# Selenocysteine-specific elongation factor (selB), Clostridioides difficile [Q182I0]

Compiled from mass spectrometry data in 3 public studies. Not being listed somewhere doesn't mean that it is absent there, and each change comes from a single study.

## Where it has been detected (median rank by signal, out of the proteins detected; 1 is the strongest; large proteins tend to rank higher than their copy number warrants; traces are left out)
* spores | rank 160 of 1100 (1 study)
* cultured cells | rank 640 of 1700 (2 studies, 600 to 690)
* cultured cells (Clostridioides difficile with Agathobacter rectalis) | rank 650 of 1700 (1 study)